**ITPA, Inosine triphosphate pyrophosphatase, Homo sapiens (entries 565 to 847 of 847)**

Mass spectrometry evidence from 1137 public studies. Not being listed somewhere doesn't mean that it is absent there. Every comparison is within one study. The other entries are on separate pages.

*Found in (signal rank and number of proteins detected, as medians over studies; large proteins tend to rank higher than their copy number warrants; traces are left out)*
  white matter | #2100 of 4700 (2 studies, 1700 to 2500)
  hESC-derived organoids | #2600 of 7200 (1 study)
  92-1 cells | #1700 of 2900 (1 study)
  HCCLM3 cells | #2400 of 5800 (1 study)
  H1975 cells | #1700 of 3000 (1 study)
  astrocytes | #2200 of 4800 (2 studies, 2100 to 2200)
  OE19 cells | #1800 of 3200 (1 study)
  LNCaP cells | #2500 of 6400 (4 studies, 2000 to 3400)
  HEK293T cells (Homo sapiens with Severe acute respiratory syndrome coronavirus 2) | #2300 of 5200 (1 study)
  U1 cells (Homo sapiens with Human immunodeficiency virus 1) | #2500 of 6400 (1 study)
  oral squamous cell carcinoma | #2100 of 4600 (1 study)
  interventricular septum | #2300 of 5400 (1 study)
  pancreatic β-like cell spheroids | #1500 of 2400 (1 study)
  PEO1 cells | #2500 of 6300 (1 study)
  thymus | #1800 of 3100 (1 study)
  mammary epithelial and breast cancer cell lines | #2100 of 4300 (1 study)
  hepatocyte spheroids | #1900 of 3700 (1 study)
  coronary artery smooth muscle cells | #1900 of 3600 (2 studies, 1600 to 2200)
  hTERT-BJ-5ta fibroblasts | #1500 of 2300 (1 study)
  adipose-derived stem cells | #1800 of 3100 (1 study)
  ML-2 cells | #2500 of 5800 (1 study)
  ileum | #1900 of 3500 (1 study)
  SU.86.86 cells | #2900 of 7900 (1 study)
  paraganglioma | #1900 of 3500 (1 study)
  adrenal gland | #2300 of 4900 (2 studies, 1400 to 3100)
  epidermal keratinocytes | #1600 of 2600 (2 studies, 830 to 2500)
  skull | #2300 of 5100 (1 study)
  hepatic stellate cells | #2600 of 6400 (1 study)
  brain microvascular endothelial cells | #2200 of 4700 (4 studies, 1300 to 2900)
  skin | #1900 of 3500 (6 studies, 1200 to 2600)
  HepaRG cells | #1600 of 2400 (1 study)
  prostate | #1600 of 2500 (3 studies, 1500 to 3300)
  SW1710 cells | #1600 of 2500 (1 study)
  peripheral blood AML blasts | #2400 of 5500 (1 study)
  RD cells (Homo sapiens with Enterovirus A71) | #1700 of 2600 (1 study)
  right ventricle myocardium | #1700 of 2600 (1 study)
  lung tumor | #2300 of 4700 (5 studies, 1500 to 4300)
  monocytes (Homo sapiens with Zika virus) | #1800 of 2800 (1 study)
  placenta barrier model | #2800 of 7000 (1 study)
  cortical organoids | #2300 of 4900 (3 studies, 950 to 2800)
  pancreas | #2600 of 6200 (3 studies, 2100 to 3600)
  right atrium | #2500 of 5300 (1 study)
  BT-20 cells | #2600 of 6000 (2 studies, 640 to 4600)
  glioblastoma tumor | #1900 of 3100 (1 study)
  midbrain organoids | #1700 of 2500 (1 study)
  acute myeloid leukemia cells | #2200 of 4300 (1 study)
  retinal pigment epithelium | #2900 of 7100 (1 study)
  colorectal adenoma | #2700 of 6300 (2 studies, 1900 to 3500)
  hepatocyte-like cells | #2000 of 3300 (1 study)
  blood neutrophils | #2100 of 3900 (2 studies, 1600 to 2600)
  C-28/I2 cells | #2100 of 3800 (1 study)
  thyroid gland | #1800 of 2800 (2 studies, 690 to 3000)
  glioblastoma primary cells | #1900 of 3200 (1 study)
  breast | #2600 of 5900 (3 studies, 1500 to 3500)
  pericytes | #2800 of 6500 (1 study)
  tumor-associated macrophages | #2300 of 4700 (2 studies, 1200 to 3500)
  left atrium | #2500 of 5300 (1 study)
  muscle-tendon tissue | #1900 of 3000 (1 study)
  liver spheroids | #2700 of 5900 (1 study)
  hepatocytes | #2200 of 4000 (2 studies, 2000 to 2300)
  MFM223 and MDA-MB-231 cells | #2900 of 6900 (1 study)
  fibroblasts (Homo sapiens with Human betaherpesvirus 5) | #2900 of 6900 (1 study)
  adipocytes | #2100 of 3700 (2 studies, 1700 to 2500)
  pancreatic cancer cells | #2900 of 7000 (2 studies, 890 to 4900)
  pancreatic islets | #2500 of 5200 (2 studies, 2000 to 3100)
  subcutaneous adipose tissue | #2400 of 4800 (2 studies, 1500 to 3400)
  left ventricle myocardium | #1800 of 2700 (1 study)
  iPSC-derived cardiomyocyte differentiation culture | #2400 of 4400 (1 study)
  amniotic fluid cells | #1900 of 2700 (1 study)
  stem cell-derived cardiomyocyte aggregates | #2300 of 4000 (1 study)
  liver | #2500 of 4800 (14 studies, middle half 1800 to 2900)
  MCF7-TR cells | #2000 of 3100 (1 study)
  intermediate monocytes | #2400 of 4100 (1 study)
  cerebellum | #2300 of 3900 (1 study)
  platelets | #2200 of 3500 (3 studies, 1400 to 2200)
  KMS-34 cells | #2500 of 4700 (1 study)
  hippocampus | #2400 of 4100 (2 studies, 2100 to 2700)
  iPSC-derived podocytes | #2200 of 3400 (1 study)
  2-cell embryo | #2900 of 6100 (1 study)
  left ventricle | #2800 of 5600 (4 studies, 2400 to 4300)
  brainstem organoids | #2100 of 3000 (1 study)
  neural stem cells | #3500 of 8400 (2 studies, 1300 to 5600)
  choroid plexus organoids | #3000 of 6300 (1 study)
  urinary bladder | #2600 of 4600 (1 study)
  breast tumor | #2200 of 3200 (3 studies, 2000 to 2400)
  RPTEC/TERT1 cells | #2200 of 3300 (2 studies, 1600 to 2800)
  mature monocyte-derived dendritic cells (Homo sapiens with human herpesvirus 1) | #2300 of 3800 (1 study)
  kidney cortex | #3000 of 6200 (1 study)
  thoracic aorta | #3200 of 6800 (1 study)
  NCI-H23 cells | #3000 of 6100 (2 studies, 1500 to 4600)
  soleus muscle | #2300 of 3600 (1 study)
  cardiac fibroblasts | #2200 of 3200 (2 studies, 1700 to 2700)
  dentate gyrus | #2700 of 4900 (1 study)
  Calu-3 cells (Homo sapiens with Severe acute respiratory syndrome coronavirus 2) | #3400 of 7400 (4 studies, 1400 to 3900)
  placental villi | #2200 of 3200 (1 study)
  exocrine pancreas | #3200 of 6700 (1 study)
  EA.hy926 cells | #3500 of 7900 (2 studies, 980 to 6100)
  premotor cortex | #2400 of 3700 (1 study)
  endothelial cells | #2600 of 4300 (1 study)
  LNCaP AI cells | #3300 of 6700 (1 study)
  CuFi-5 cells | #2400 of 3700 (1 study)
  mature monocyte-derived dendritic cells | #2500 of 3800 (1 study)
  articular chondrocytes | #3400 of 7200 (1 study)
  synovial membrane | #3400 of 7000 (1 study)
  Hs 578T cells | #3000 of 5500 (1 study)
  iPSC-derived neural cells | #3700 of 8300 (1 study)
  exocrine pancreas parenchyma | #3100 of 5900 (1 study)
  H4 cells | #2900 of 5100 (1 study)
  HFFF-TERT fibroblasts (Homo sapiens with Human betaherpesvirus 5) | #3400 of 7000 (2 studies, 2900 to 4000)
  NCI-H929 cells | #3800 of 8500 (1 study)
  intestinal organoid monolayers (Homo sapiens with microbial community) | #3400 of 6300 (1 study)
  temporal cortex | #3100 of 5300 (1 study)
  heart | #2800 of 4200 (1 study)
  skeletal muscle | #2700 of 4100 (2 studies, 2000 to 3500)
  KM12C cells | #3500 of 6800 (1 study)
  germinal vesicle oocytes | #3300 of 6000 (1 study)
  urothelial tumoroids | #2700 of 3800 (1 study)
  Burkitt lymphoma tumor | #3100 of 4900 (1 study)
  TEX cells | #3600 of 6800 (1 study)
  BEAS-2B cells | #3200 of 5100 (2 studies, 1800 to 4600)
  nasal epithelium ALI culture | #2900 of 4300 (1 study)
  substantia nigra | #3200 of 5000 (2 studies, 3100 to 3200)
  Calu-3 cells | #3900 of 7400 (2 studies)
  ovarian carcinoma | #3000 of 4400 (1 study)
  kidney tubules | #3200 of 5000 (1 study)
  nasal epithelium ALI culture (Homo sapiens with Severe acute respiratory syndrome coronavirus 2) | #3000 of 4300 (1 study)
  cervical squamous cell carcinoma cells | #3700 of 6300 (1 study)
  HFFF2 cells | #3800 of 6700 (1 study)
  KM12SM cells | #3800 of 6700 (1 study)
  iPSC-derived retinal pigment epithelium | #4100 of 7600 (1 study)
  HFFF2 cells (Homo sapiens with Human betaherpesvirus 5) | #3900 of 6800 (1 study)
  primary hepatocytes | #3600 of 5400 (2 studies, 3100 to 4100)
  tumor | #3900 of 6200 (1 study)
  D283 Med cells | #4900 of 9600 (1 study)
  1BR3-hTERT cells | #4300 of 7400 (1 study)
  prefrontal cortex | #4700 of 8500 (1 study)
  KM12 cells | #4400 of 6700 (1 study)
  valve interstitial cells | #4800 of 7600 (1 study)
  proximal tubular epithelial cells | #4400 of 6400 (1 study)
  metastatic pancreatic ductal adenocarcinoma tumor | #4700 of 7000 (1 study)
  mammary xenograft tumor (Homo sapiens with Mus musculus) | #5600 of 8100 (1 study)

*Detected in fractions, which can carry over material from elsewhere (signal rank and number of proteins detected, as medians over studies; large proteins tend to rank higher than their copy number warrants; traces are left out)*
  T128 cells, cell surface | #300 of 2800 (1 study)
  P493-6 cells, membranes | #370 of 2700 (1 study)
  fibroblasts, cytosol | #640 of 6100 (1 study)
  HEK293F cells, cytosol | #450 of 2900 (1 study)
  HEK293F cells, cytoplasm | #650 of 5700 (1 study)
  fibroblasts, cytosol (Homo sapiens with Murine respirovirus) | #680 of 5900 (1 study)
  U937 cells, culture medium | #430 of 2100 (1 study)
  foreskin fibroblasts, cytoplasm | #810 of 5900 (1 study)
  neuroblastoma xenograft, plasma membrane | #730 of 4400 (1 study)
  IMR-90 cells, insoluble fraction | #960 of 7300 (1 study)
  MHCC97L cells, extracellular vesicles | #440 of 1500 (1 study)
  NCI-H358 cells in decellularized lung scaffold, extracellular matrix extract (Homo sapiens with Rattus norvegicus) | #630 of 3000 (1 study)
  HEK293 cells, cytosol | #740 of 3500 (1 study)
  MIA PaCa-2 cells, soluble fraction | #580 of 2000 (1 study)
  SHEP21N cells, membranes | #740 of 3200 (1 study)
  SW480 cells, culture medium | #960 of 5100 (1 study)
  MDA-MB-231 cells, cytosol | #900 of 4200 (1 study)
  SK-N-BE(2)-C cells, plasma membrane | #990 of 4900 (1 study)
  AMO-1 cells, cell surface | #860 of 3400 (1 study)
  iPSC-derived astrocytes, extracellular vesicles | #910 of 3600 (1 study)
  Expi293F cells, extracellular vesicles | #810 of 2900 (1 study)
  BEAS-2B cells, cytoplasm | #1000 of 3800 (1 study)
  iPSC-derived astrocytes, extracellular vesicles (Homo sapiens with JC polyomavirus) | #1000 of 3600 (1 study)
  LAPC-4 cells, extracellular vesicles | #1600 of 5600 (1 study)
  engineered vascular tissue, soluble extract | #2100 of 8100 (1 study)

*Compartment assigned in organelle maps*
  cytosol | U2OS cells, Flp-In 293 cells, HFFF2 cells, HEK293 cells, SGBS adipocytes, SGBS preadipocytes, HaCaT cells, iPSC-CMs, CFBE41o- cells, A549 cells

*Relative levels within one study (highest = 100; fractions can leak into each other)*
  haematopoietic and lymphoid cancer cell lines 100, autonomic ganglia cancer cell lines 57, skin cancer cell lines 52, biliary tract cancer cell lines 50, down to upper aerodigestive tract cancer cell lines 25
  HCC1569 cells 100, HCC1954 cells 74, SK-BR-3 cells 73, HCC1187 cells 67, down to LCC2 cells 33
  HCC2157 cells 100, MDA-MB-468 cells 79, HCC1937 cells 78, BT-549 cells 58, down to HCC1599 cells 27
  liver sinusoidal endothelial cells 100, hepatic stellate cells 59, Kupffer cells 23, hepatocytes 19
  PL-21 cells 100, U-937 cells 92, MOLM-13 cells 83, MM1 cells 75, down to ML-2 cells 19
  SH-4 cells 100, A375 cells 95, RPMI-7951 cells 83, SK-MEL-3 cells 76, down to SK-MEL-1 cells 13
  MN-60 cells 100, TANOUE cells 91, TALL-104 cells 90, ALL-PO cells 88, down to SUP-B15 cells 28
  TT cells 100, KYSE-270 cells 94, COR-L24 cells 58, SU.86.86 cells 47
  RPE1 cells 100, U2OS cells 75, HEK293T cells 56, HCT116 cells 38
  HLE cells 100, HuH-6 cells 96, Huh7 cells 89, HuH-1 cells 82, down to PLC/PRF/5 cells 31
  SK-MEL-147 cells 100, SK-MEL-2 cells 75, NCI-H1975 cells 55, NCI-H2030 cells 53, down to BLM cells 22
  AsPC-1 cells 100, PANC-1 cells 65, MIA PaCa-2 cells 44, HPAC cells 43, down to Panc 10.05 cells 22
  PH5CH-LTm cells 100, PH5CM-LTb1 cells 95, HLE cells 88, Huh-6 cells 84, down to PLC/PRF/5 cells 27
  PANC-1 cells 100, PANC-1 and stellate cell co-culture 86, pancreatic stellate cells 35
  KURAMOCHI cells 100, IGROV1 cells 76, ES-2 cells 68, OVSAHO cells 65, down to NIH:OVCAR-3 cells 27
  MOLM-16 cells 100, K562 cells 70, NOMO-1 cells 35

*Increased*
  PeS-9 (4 µM, 48 h) vs DMSO vehicle — human 22Rv1 prostate cancer cells — 1.6-fold (n=3)
  22Rv1 prostate cancer cells vs benign RWPE-1 cells, both in MEM — human 22Rv1 prostate cancer cells vs human RWPE-1 benign prostate epithelial cells — 3.1-fold (n=3)
  dBET6-resistant vs parental — human A1847 ovarian cancer cells — 2.1-fold (n=4)
  thalidomide-degrader-resistant vs parental — human A1847 ovarian cancer cells — 1.7-fold (n=4)
  actinomycin D + nutlin-3a vs untreated — human A549 lung carcinoma cells (lysate) — 1.7-fold (n=3)
  SARS-CoV-2 infection vs mock — primary human brain astrocytes cultured from healthy cortical tissue — 1.5-fold (n=3)
  triple-negative breast tumor vs matched adjacent non-tumor tissue — surgically resected breast tissue from patients with triple-negative breast cancer — 1.9-fold (n=9)
  SARS-CoV-2 infection (24 h) vs mock — human Calu-3 cells — 1.7-fold (n=3)
  colorectal adenocarcinoma vs matched benign colonic mucosa — colorectal adenocarcinoma tissue of colorectal cancer patients vs colonic mucosa of colorectal cancer patients — 1.6-fold (n=15)
  rosiglitazone vs solvent control — adipocytes differentiated in culture from stromal vascular fraction cells of human subcutaneous adipose tissue — 1.6-fold (n=7)
  invasive carcinoma vs FOXJ1-negative epithelium — laser-microdissected epithelial cells from human fallopian tube lesions and high-grade serous carcinoma — 1.9-fold (n=6)
  CSC-enriched spheroids in serum-free 3D culture vs adherent parental cells in serum-containing medium — human HCT116 colorectal cancer cells — 1.6-fold (n=3)
  HNF4A DNA-binding domain deletion vs wild type, at day 9 — hepatic progenitor cells (day 9 of differentiation) derived from human embryonic stem cells — 2.2-fold (n=4)
  HNF4A SUMO consensus motif mutant (K365R, D367A) vs wild type, at day 9 — hepatic progenitor cells (day 9 of differentiation) derived from human embryonic stem cells — 1.5-fold (n=4)
  HNF4A DNA-binding domain deletion vs wild type, at day 16 — immature hepatocytes (day 16 of differentiation) derived from human embryonic stem cells — 2.2-fold (n=4)
  iPSC 201B7 vs parental dermal fibroblasts — human induced pluripotent stem cells 201B7 vs human dermal fibroblasts HDF1388 in culture — 1.9-fold (n=3)
  day 1 vs day 0 of doxycycline-induced NGN3 differentiation — human NGN3-inducible iPSC-derived neurons (NGN3m line) differentiated in culture — 1.6-fold (n=3)
  day 3 vs day 0 of doxycycline-induced NGN3 differentiation — human NGN3-inducible iPSC-derived neurons (NGN3m line) differentiated in culture — 1.9-fold (n=3)
  day 34 vs day 22 of differentiation — kidney organoids differentiated from human induced pluripotent stem cells — 2.6-fold (n=3)
  palbociclib (7 days) vs DMSO, serum-free medium for the last 24 h — human MDA-MB-231 breast cancer cells — 1.3-fold (n=3)
  IGF1 supplementation vs none, day 5 of differentiation — primary human myotubes differentiated in culture from skeletal muscle myoblasts in serum-free medium — 1.6-fold (n=4)
  pancreatoblastoma vs normal — formalin-fixed paraffin-embedded pancreas tissue from people — 1.8-fold (n=9)
  pancreatic ductal adenocarcinoma vs normal — formalin-fixed paraffin-embedded pancreas tissue from people — 2.9-fold (n=9)
  5 uM brequinar (7 days) vs DMSO — human PaTu-8902 pancreatic cancer cells — 1.5-fold (n=3)
  PC3 prostate cancer cells vs benign RWPE-1 cells, both in MEM — human PC3 prostate cancer cells vs human RWPE-1 benign prostate epithelial cells — 3.1-fold (n=3)
  STAU1 knockdown vs control — human RD embryonal rhabdomyosarcoma cells — 2.2-fold (n=3)
  rosiglitazone vs DMSO (8 days) — in vitro differentiated human SGBS adipocytes — 1.5-fold (n=3)
  SW620 vs SW480 cells — human SW620 colorectal adenocarcinoma cells vs human SW480 colorectal adenocarcinoma cells — 1.5-fold (n=3)
  DON plus prostratin vs untreated — human U937 promonocytic cells — 1.3-fold (n=3)
  reconditioning with whole blood vs decellularized — tissue-engineered human veins — 1.5-fold (n=15)

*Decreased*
  long-term zinc treatment vs untreated — human 22Rv1 prostate cancer cells — 1.6-fold (n=3)
  BRAF-inhibitor-resistant A375R vs parental A375, both DMSO-treated — BRAF-inhibitor-resistant human A375R melanoma cells selected with PLX4032 vs human A375 melanoma cells — 1.6-fold (n=4)
  ancestral SARS-CoV-2 (7 days) vs UV-inactivated ancestral virus — human Calu-3 lung adenocarcinoma cells — 1.3-fold (n=3)
  IKKα knockout vs wild type — human colorectal cancer patient-derived organoid cells — quantified only in Wild type (n=3)
  FBL knockdown vs scrambled control, 96 h — cultured human cells — 1.4-fold (n=3)
  STM METTL3 inhibitor vs DMSO — cultured human cells — 1.4-fold (n=4)
  60 days of differentiation vs undifferentiated stem cells — human neocortex-derived neuroepithelial stem cell cultures — 2.1-fold (n=3)
  120 days of differentiation vs undifferentiated stem cells — human neocortex-derived neuroepithelial stem cell cultures — 1.5-fold (n=2)
  5 µM FRB44 vs untreated — patient-derived GNS166 glioma stem cells cultured as adherent neural stem cell cultures — 1.9-fold (n=4)
  HA-tagged Orf9b expression vs mock, in TOM70 knockdown cells — human HEK293 cells grown on galactose medium — 2.1-fold (n=4)
  COX6B1 knockout vs wild type — human HEK293 cells — 1.8-fold (n=3)
  chronic heat stress 39 °C for 4 days vs 37 °C, wild type — human HEK293T cells — 1.8-fold (n=3)
  chronic heat stress 39 °C for 4 days vs 37 °C, Hsp90α knockout — human HEK293T cells — 1.7-fold (n=3)
  day 20 of HC3X differentiation vs day 0 undifferentiated — human induced pluripotent stem cells undergoing hepatogenic differentiation — 1.6-fold (n=4)
  MG132 (from 2 h after infection) vs no MG132, in vaccinia virus infection at 12 h — human HFFF-TERT fibroblasts — 1.3-fold (n=3)
  induced hepatocytes vs iPSCs, both control — induced hepatocytes differentiated from human iPSCs in culture vs human induced pluripotent stem cells — quantified only in iPSC control (n=5)
  Ngn2-induced neurons (18 days) vs hiPSCs — human hiPSC-derived Ngn2-induced neurons vs human hiPSCs — 2.1-fold (n=2)
  day 8 vs day 0 of neuronal differentiation — H9 human embryonic stem cells differentiating into induced neurons by NGN2 induction — 1.4-fold (n=2)
  day 10 vs day 0 of neuronal differentiation — H9 human embryonic stem cells differentiating into induced neurons by NGN2 induction — 1.7-fold (n=2)
  day 12 vs day 0 of neuronal differentiation — H9 human embryonic stem cells differentiating into induced neurons by NGN2 induction — 1.4-fold (n=2)
  day 7 of neuronal differentiation vs undifferentiated iPSCs — human KOLF2.1J iPSCs differentiated into neurons in culture — 1.6-fold (n=5)
  day 5 vs day 3 of doxycycline-induced NGN3 differentiation — human NGN3-inducible iPSC-derived neurons (NGN3m line) differentiated in culture — 1.6-fold (n=3)
  day 4 of differentiation vs day 0 iPSCs — human Ff-I01 iPSCs differentiated into hepatocyte-like cells in 2D culture — 1.5-fold (n=2)
  day 7 of differentiation vs day 0 iPSCs — human Ff-I01 iPSCs differentiated into hepatocyte-like cells in 2D culture — 2.2-fold (n=3)
  day 9 of differentiation vs day 0 iPSCs — human Ff-I01 iPSCs differentiated into hepatocyte-like cells in 2D culture — 2.4-fold (n=3)
  day 11 of differentiation vs day 0 iPSCs — human Ff-I01 iPSCs differentiated into hepatocyte-like cells in 2D culture — 3-fold (n=3); this study has 3 more such comparisons
  day 15 of differentiation vs day 0, wild type — human LUHMES cells differentiated towards neurons in culture — 1.7-fold (n=3)
  long-term zinc treatment vs untreated — human PC-3 prostate cancer cells — 1.5-fold (n=3)
  day 8 vs day 0 of neuronal induction, 3D culture — human ReNcell neural stem cells differentiated into neurons — 1.4-fold (n=2)
  day 18 vs day 0 of neuronal induction, 3D culture — human ReNcell neural stem cells differentiated into neurons — 1.5-fold (n=2)
  10 µM TCBPA vs DMSO (4 days) — in vitro differentiated human SGBS adipocytes — 1.6-fold (n=4)
  10 µM TBBPA vs DMSO (8 days) — in vitro differentiated human SGBS adipocytes — 1.8-fold (n=4)
  10 µM TCBPA vs DMSO (8 days) — in vitro differentiated human SGBS adipocytes — 1.6-fold (n=4)
  retinoic acid in 10% FBS for 6 days vs undifferentiated — human SH-SY5Y neuroblastoma cells — 1.8-fold (n=3)
  retinoic acid in 3% FBS for 6 days vs undifferentiated — human SH-SY5Y neuroblastoma cells — 1.7-fold (n=3)
  500 nM decitabine vs untreated — human SKOV3-IP1 ovarian cancer cells — 2.1-fold (n=3)
  periprosthetic joint infection vs non-infectious arthroplasty failure — sonicate fluid from arthroplasty components removed at revision surgery from people — 1.6-fold (n=24)
  FB23-2 (8 µM, 24 h) vs DMSO — patient-derived SU-DIPGXIII diffuse midline glioma cells — 1.5-fold (n=3)
  CPSF6 knockdown vs non-silencing control, both at 37 °C — human U-2 OS osteosarcoma cells — 1.7-fold (n=4)
  CPSF6 knockdown vs non-silencing control, both at 39 °C — human U-2 OS osteosarcoma cells — 2.1-fold (n=4)
  TNF plus Smac mimetic plus IDN-6556 (7 h) vs untreated — culture supernatant of human U937 cells — 1.9-fold (n=4)

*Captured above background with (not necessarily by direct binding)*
  BirA*-GR pull-down vs BirA* alone, both with dexamethasone — BioID streptavidin pull-downs of BirA*-GR from human Flp-In T-REx 293 cells vs streptavidin pull-downs of BirA* control from human Flp-In T-REx 293 cells — 410-fold (n=2)
  FLAG-TurboID-UPF1 vs FLAG-TurboID alone, in SMG7 knockout cells — streptavidin pull-downs of biotinylated proteins from human Flp-In T-REx 293 cells expressing FLAG-TurboID constructs — quantified only in UPF1 SMG7 KO (n=3)
  RAB5C-SAMM50 split-TurboID vs SAMM50 C-terminal half alone, both with Twinkle K319E expression — streptavidin pull-downs of biotinylated proteins from human HEK293 cells expressing split-TurboID constructs — quantified only in RAB5C-SAMM50 split (n=4)
  APEX2-HspB2 with equimolar HspB3 vs APEX2-NLS control — streptavidin pull-downs of biotinylated proteins from human HEK293T cells — 2.5-fold (n=2)
  AIFM1-HA pull-down vs mock — anti-HA pull-downs from human HEK293T AIFM1 knockout cells — quantified only in AIFM1-HA (n=4)
  G3BP1-APEX vs NES-APEX pull-down, both with QUMA-1 and arsenate stress — streptavidin pull-downs of APEX-biotinylated proteins from tetracycline-induced human U2OS cells under sodium arsenate stress — 2.1-fold (n=4)
  GFP-VPS4a pull-down vs GFP control pull-down — anti-GFP pull-downs from human U2OS cells — 3.9-fold (n=3)

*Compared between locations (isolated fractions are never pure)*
  nucleus vs cytosol, resting cells — Homo sapiens CD4+ T cells — 6-fold lower (n=3)
  membrane/organelle fraction vs cytosol, resting cells — Homo sapiens CD4+ T cells — 3.6-fold lower (n=3)
  isolated cerebral vessels vs bulk cortical tissue — cortical brain tissue of healthy adult humans — 6-fold lower (n=4)
  nucleus vs cytoplasm in mock-infected cells — Homo sapiens cultured cells — quantified only in mock cytoplasm (n=4)
  foreskin fibroblasts vs H9 embryonic stem cells — Homo sapiens — 1.4-fold higher (n=3)
  nuclear fraction vs cytoplasmic fraction — Homo sapiens HEK293F cells — 7.9-fold lower (n=4)
  microsomes vs cell lysate — human HEK293T cells expressing cleavable epitope-tagged REEP5 — 1.5-fold lower (n=3)
  microsomes vs cell lysate — human HEK293T cells expressing cleavable epitope-tagged SEC61b — 1.6-fold lower (n=3)
  hepatic stellate cells vs hepatocytes — Homo sapiens — 3.4-fold higher (n=3)
  Huh-7 Lunet hepatoma cells vs HEK293 cells — Homo sapiens — 1.6-fold higher (n=4)
  neurites vs somata, wild-type ZNF804A — Homo sapiens iPSC-derived cortical neurons — 1.6-fold higher (n=5)
  KURAMOCHI vs OVSAHO cells — Homo sapiens — 1.5-fold higher (n=6)
  KURAMOCHI vs NIHOVCAR3 cells — Homo sapiens — 3.7-fold higher (n=6)
  KURAMOCHI vs CAOV3 cells — Homo sapiens — 2.8-fold higher (n=6)
  liver sinusoidal endothelial cells vs hepatocytes — Homo sapiens — 5.5-fold higher (n=3)
  hSYN1::dTomato+ neurons vs SOX2::EGFP+ progenitors at day 90 — Homo sapiens — 1.3-fold higher (n=3)
  stroma vs tumor epithelium — Homo sapiens — 1.6-fold higher (n=15)

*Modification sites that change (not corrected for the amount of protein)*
  K172 acetylation (Q9BY32): HDAC3 knockout with catalytically inactive HDAC3 vs wild type — human HAP1 cells — 1.9-fold lower (n=3)
  K18 acetylation (Q9BY32): HDAC3 knockout with catalytically inactive HDAC3 vs wild type — human HAP1 cells — 1.6-fold lower (n=3)
  K56 acetylation (Q9BY32): HDAC3 knockout with catalytically inactive HDAC3 vs wild type — human HAP1 cells — 1.7-fold lower (n=3)
  K9 acetylation (Q9BY32): HDAC3 knockout with catalytically inactive HDAC3 vs wild type — human HAP1 cells — 1.6-fold lower (n=3)
  S4 phosphorylation (Q9BY32): cisplatin for 24 h vs untreated, V5 control cells — human OVCAR5 ovarian cancer cells — 2.1-fold lower (n=4)